## Sus scrofa K-Cl cotransporter (SLC12A4)

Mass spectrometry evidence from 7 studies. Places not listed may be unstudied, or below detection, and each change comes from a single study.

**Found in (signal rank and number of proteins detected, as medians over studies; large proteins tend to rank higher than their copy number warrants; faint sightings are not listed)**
- oocytes — rank 520 of 1700 (1 study)
- caudate nucleus — rank 960 of 5100 (1 study)
- anterior pituitary cells — rank 1200 of 6400 (1 study)
- granulosa cells — rank 1600 of 3100 (1 study)
- cerebral cortex — rank 3000 of 4600 (1 study)
- lung — rank 3500 of 6100 (1 study)
- liver — rank 3400 of 5600 (1 study)
- pancreas — rank 3500 of 6000 (1 study)